**At5g42765, Uncharacterized protein, Arabidopsis thaliana [AT5G42765]**

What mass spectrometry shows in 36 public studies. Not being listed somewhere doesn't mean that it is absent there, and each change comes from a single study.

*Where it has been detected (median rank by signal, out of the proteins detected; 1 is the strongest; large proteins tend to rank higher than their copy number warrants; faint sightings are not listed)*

- rosette; no. 890 of 4600 (2 studies, 790 to 980)
- leaf; no. 730 of 2600 (10 studies, middle half 510 to 1300)
- whole plant; no. 1000 of 4600 (3 studies, 700 to 1900)
- shoot; no. 1600 of 6000 (3 studies, 380 to 2500)
- seedling; no. 1800 of 4900 (12 studies, middle half 1300 to 2400)
- leaf epidermis; no. 2200 of 3700 (1 study)
- leaf epidermis (Arabidopsis thaliana with Fusarium graminearum); no. 2400 of 3600 (1 study)

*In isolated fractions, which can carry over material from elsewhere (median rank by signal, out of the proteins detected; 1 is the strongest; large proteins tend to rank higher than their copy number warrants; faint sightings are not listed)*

- shoot, thylakoids; no. 240 of 2600 (1 study)
- leaf, thylakoid membranes; no. 300 of 1100 (3 studies, 240 to 380)
- seed, monosomes; no. 1300 of 5900 (1 study)

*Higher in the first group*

- 24 h white light vs 0 h (etiolated), in whole seedlings of Arabidopsis thaliana Col-0 grown 3 days in the dark: 1.6× (n=3)
- 48 h white light vs 0 h (etiolated), in whole seedlings of Arabidopsis thaliana Col-0 grown 3 days in the dark: 2.3× (n=3)
- 72 h white light vs 0 h (etiolated), in whole seedlings of Arabidopsis thaliana Col-0 grown 3 days in the dark: 2.1× (n=3)
- 96 h white light vs 0 h (etiolated), in whole seedlings of Arabidopsis thaliana Col-0 grown 3 days in the dark: 1.9× (n=3)

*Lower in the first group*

- ciaf1-1 mutant vs wild type Col-0, in leaves of mature rosette of Arabidopsis thaliana: 1.3× (n=2)
- iron deficiency vs control, in rosette leaves of hydroponically grown Arabidopsis thaliana Col-0 plants: 2× (n=4)
- simultaneous copper and iron deficiency vs control, in rosette leaves of hydroponically grown Arabidopsis thaliana Col-0 plants: 1.9× (n=4)
- imbibed (48 h) vs after-ripened seeds, monosomal fraction, in seeds of Arabidopsis thaliana accession Cvi-0: 5× (n=3)
- Cvi-0 vs Col-0, imbibed seeds, monosomal fraction, in seeds of Arabidopsis thaliana accession Cvi-0 vs seeds of Arabidopsis thaliana accession Col-0: 5.8× (n=3)
- gun1-101 clpc1 double mutant (20 days) vs wild type (11 days), in seedlings of Arabidopsis thaliana Col-0: 5.9× (n=3)
- 150 mM NaCl for 2 days vs untreated, in Col-0, in seedlings of Arabidopsis thaliana Col-0: 1.8× (n=3)
- var1-1 mutant vs wild type, under cold stress at 12 °C, in whole Arabidopsis thaliana plants: quantified only in WT cold (n=3)

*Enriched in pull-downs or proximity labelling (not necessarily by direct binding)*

- SWI3D-YFP pull-down vs YFP-only control, in anti-GFP pull-downs from three-week-old Arabidopsis thaliana plants: quantified only in SWI3D bait (n=3)